**Mptx1 – Mucosal pentraxin in Rattus norvegicus [Q6TA48]**

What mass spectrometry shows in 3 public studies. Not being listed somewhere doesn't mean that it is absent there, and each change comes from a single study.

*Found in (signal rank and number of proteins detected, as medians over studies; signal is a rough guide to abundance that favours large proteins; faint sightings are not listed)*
intestinal fluid — rank 220 of 480 (1 study)
colon — rank 600 of 1800 (1 study)

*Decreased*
bile acid diet (1% w/w, 10 days) vs control diet [colonic epithelial cells isolated from male Wistar Munich rats]: 2.2-fold (n=5)